== Sorting nexin 29 (Snx29), Rattus norvegicus ==

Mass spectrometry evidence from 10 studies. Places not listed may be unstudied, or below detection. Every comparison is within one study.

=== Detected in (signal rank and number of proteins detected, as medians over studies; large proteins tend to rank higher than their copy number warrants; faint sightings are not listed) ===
- kidney tubules [#2500 of 5900 (1 study)]
- kidney [#3200 of 7600 (2 studies, 2800 to 3700)]
- INS-1E cells [#4800 of 10000 (1 study)]
- glomerulus [#3800 of 6200 (1 study)]
- hippocampus [#4200 of 7300 (2 studies, 3700 to 4800)]
- neurointermediate lobe of pituitary [#4800 of 7800 (1 study)]
- cultured neuronal cells [#4400 of 6300 (1 study)]

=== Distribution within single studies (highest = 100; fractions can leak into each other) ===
- fractions of INS-1E cells: cytoplasm 100, whole 61, membranes 33, nucleus 21

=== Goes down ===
- rat INS-1E insulinoma cells | thapsigargin 200 nM (24 h) vs untreated | 1.3x (n=2)

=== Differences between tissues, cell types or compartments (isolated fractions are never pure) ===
- Rattus norvegicus INS-1E cells | membrane fraction vs total lysate | 2.3x lower (n=3)
- Rattus norvegicus INS-1E cells | nucleus vs total lysate | 3x lower (n=3)
- Rattus norvegicus | tubules vs glomeruli, after ex vivo perifusion | 3.1x higher (n=3)

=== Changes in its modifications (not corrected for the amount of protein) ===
- S268 phosphorylation (D3ZMN5): differentiated rat L6 myotubes | DNP vs untreated | 2.9x lower (n=4)
- S268 phosphorylation (D3ZMN5): differentiated rat L6 myotubes | aripiprazole vs untreated | 1.8x lower (n=4)
- S447 and/or S452 phosphorylation (D3ZMN5): differentiated rat L6 myotubes | berberine vs untreated | 14x lower (n=4)
- S447 and/or S452 phosphorylation (D3ZMN5): differentiated rat L6 myotubes | aripiprazole vs untreated | quantified only in aripiprazole (n=4)
- S642 phosphorylation (D3ZMN5): differentiated rat L6 myotubes | hyperosmotic stress vs untreated | 1.6x lower (n=3)
- S645 phosphorylation (D3ZMN5): differentiated rat L6 myotubes | hyperosmotic stress vs untreated | 1.6x lower (n=3)
- S649 phosphorylation (D3ZMN5): differentiated rat L6 myotubes | hyperosmotic stress vs untreated | 1.8x lower (n=3)